## Macaca mulatta B3GNT2 (Hexosyltransferase)

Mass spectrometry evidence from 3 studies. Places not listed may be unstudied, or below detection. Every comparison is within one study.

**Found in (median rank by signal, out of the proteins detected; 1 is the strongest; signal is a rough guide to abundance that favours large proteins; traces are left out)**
* cerebrospinal fluid — rank 370 of 750 (1 study)
* pituitary gland — rank 5000 of 7200 (1 study)

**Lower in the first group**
* albumin-depleted amniotic fluid from pregnant rhesus macaques; gestation day 110 vs day 85: 1.3-fold (n=7)
* albumin-depleted amniotic fluid from pregnant rhesus macaques; gestation day 135 vs day 85: 1.3-fold (n=7)